C1qtnf4 (C1q and TNF related 4), Rattus norvegicus

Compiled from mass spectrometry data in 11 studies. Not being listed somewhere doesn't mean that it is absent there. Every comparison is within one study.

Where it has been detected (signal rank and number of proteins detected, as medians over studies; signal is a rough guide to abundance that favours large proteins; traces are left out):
cortical neurons; rank 1800 of 4700 (1 study)
frontal cortex; rank 2100 of 4800 (1 study)
hippocampus; rank 2900 of 8000 (3 studies, 2600 to 3900)
nucleus accumbens; rank 2500 of 5900 (2 studies, 1600 to 3500)
medial prefrontal cortex; rank 2600 of 4500 (1 study)
medial amygdala; rank 2700 of 4500 (1 study)
cerebellar white matter; rank 3000 of 4900 (1 study)
cerebellum molecular layer; rank 3300 of 5100 (1 study)
spinal cord; rank 4300 of 7100 (1 study)
neurointermediate lobe of pituitary; rank 4600 of 7000 (1 study)